Title: PepSY domain-containing protein (SAOUHSC_01863), Staphylococcus aureus

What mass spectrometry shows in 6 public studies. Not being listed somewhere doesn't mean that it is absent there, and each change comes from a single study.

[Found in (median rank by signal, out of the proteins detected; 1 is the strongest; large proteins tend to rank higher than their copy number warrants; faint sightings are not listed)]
• cultured cells | rank 700 of 1600 (5 studies, 580 to 1100)

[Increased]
• Staphylococcus aureus NCTC 8325 cultures in exponential growth phase | 3.13 µM I16 vs DMSO, exponential phase | 2.2-fold (n=3)
• Staphylococcus aureus NCTC 8325 bacteria adhered to 3D-printed Ti-6Al-4V ELI surfaces for 8 h | TiO2 nanotube surface vs plain 3D-printed titanium surface | quantified only in TiO2 nanotubes (n=3)

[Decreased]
• Staphylococcus aureus NCTC 8325 cultures in stationary growth phase | 3.13 µM I16 vs DMSO, stationary phase | 1.7-fold (n=3)